== CKA And Striatin Homolog (cash-1), Caenorhabditis elegans ==

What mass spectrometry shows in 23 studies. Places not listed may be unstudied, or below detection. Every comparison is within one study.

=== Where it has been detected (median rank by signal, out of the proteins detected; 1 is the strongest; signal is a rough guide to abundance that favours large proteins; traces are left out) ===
- young adult  #1500 of 5200 (2 studies)
- whole animal  #1500 of 5000 (3 studies, 1200 to 2600)
- whole organism  #1500 of 4100 (6 studies, 930 to 2400)
- gonad  #1600 of 2700 (1 study)
- dauer larva  #1700 of 3100 (1 study)
- whole body  #2200 of 5100 (4 studies, 1700 to 2700)
- larva  #2000 of 3300 (1 study)

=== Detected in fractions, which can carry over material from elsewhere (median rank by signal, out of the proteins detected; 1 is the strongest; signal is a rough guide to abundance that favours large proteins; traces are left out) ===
- whole-animal lysate, insoluble fraction  #790 of 2700 (1 study)
- whole animal, insoluble fraction  #1100 of 3900 (1 study)

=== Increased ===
- adult day 10 vs adult day 1 — single whole adult Caenorhabditis elegans worms — quantified only in Day 10 (n=10)
- adult day 10 vs adult day 5 — single whole adult Caenorhabditis elegans worms — 1.7-fold (n=10)
- ufd-3 mutant vs wild type — whole Caenorhabditis elegans worms — 1.7-fold (n=3)

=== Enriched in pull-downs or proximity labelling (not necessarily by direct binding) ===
- MSTR-1::TurboID pull-down vs wild-type N2 (no TurboID) — streptavidin pull-downs from L4-stage Caenorhabditis elegans worms grown on OP50 with biotin at 25 C — quantified only in MSTR-1 TurboID (n=3)
- DAF-16::TurboID pull-down vs control line pull-down, wild-type background — streptavidin pull-downs of biotinylated proteins from whole Caenorhabditis elegans animals — 140-fold (n=3)
- DAF-16::TurboID pull-down in daf-2(e1370) vs control line pull-down — streptavidin pull-downs of biotinylated proteins from whole Caenorhabditis elegans animals — 67-fold (n=3)
- UFD-3 TurboID pull-down vs no TurboID control — streptavidin pull-downs from Caenorhabditis elegans worms — 27-fold (n=3)
- TurboID::NPP-14 pull-down vs TurboID::PIE-1 3'UTR control — TurboID proximity-labelling pull-downs from adult Caenorhabditis elegans — 2.5-fold (n=3)